## Sus scrofa RNASEK (Ribonuclease K) [F1RF51]

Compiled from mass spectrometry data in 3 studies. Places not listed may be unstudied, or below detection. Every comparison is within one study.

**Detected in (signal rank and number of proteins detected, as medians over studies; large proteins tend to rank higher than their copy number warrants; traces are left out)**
pancreatic ductal organoids; no. 3400 of 8300 (1 study)
cerebral cortex; no. 3100 of 4600 (1 study)
caudate nucleus; no. 3400 of 5100 (1 study)

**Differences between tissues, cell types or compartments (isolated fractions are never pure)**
jejunum vs proximal colon — gastrointestinal mucus of adult pig — 1.4x lower (n=3)